**Bos taurus SNX27 (Sorting nexin-27)**

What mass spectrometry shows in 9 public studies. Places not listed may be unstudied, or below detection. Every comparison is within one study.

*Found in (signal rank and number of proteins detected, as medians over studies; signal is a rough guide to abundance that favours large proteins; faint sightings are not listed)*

* kidney  no. 1300 of 5200 (1 study)
* arcuate nucleus  no. 1200 of 4300 (1 study)
* embryo  no. 850 of 1700 (1 study)
* MDBK cells  no. 1300 of 3100 (1 study)
* MDBK cells (Bos taurus with Caprine alphaherpesvirus 1)  no. 1300 of 3100 (1 study)
* 8-12 cell embryo  no. 990 of 1600 (1 study)
* myoblasts  no. 2300 of 4800 (1 study)
* testis  no. 2500 of 4400 (1 study)
* anterior pituitary  no. 2500 of 3800 (1 study)

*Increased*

* small extracellular vesicles isolated by ultracentrifugation from foetal bovine serum | heat inactivation after EV depletion vs no heat inactivation | 1.9× (n=3)
* small extracellular vesicles isolated by ultracentrifugation from foetal bovine serum | heat inactivation after EV depletion vs heat inactivation before EV depletion | 1.9× (n=3)